putative secreted protein precursor, partial (V5H559), Ixodes ricinus

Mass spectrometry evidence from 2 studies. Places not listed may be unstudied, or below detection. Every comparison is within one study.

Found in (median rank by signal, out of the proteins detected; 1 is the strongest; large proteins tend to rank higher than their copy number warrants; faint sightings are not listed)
  eggs	#22 of 210 (1 study)
  midgut	#260 of 1100 (1 study)

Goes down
  3 days of feeding vs unfed — midgut of adult female Ixodes ricinus ticks — 5-fold (n=3)
  5 days of feeding vs unfed — midgut of adult female Ixodes ricinus ticks — quantified only in Unfed (n=3)
  6 days after detachment vs unfed — midgut of adult female Ixodes ricinus ticks — 2.3-fold (n=3)
  11 days after detachment vs unfed — midgut of adult female Ixodes ricinus ticks — quantified only in Unfed (n=3)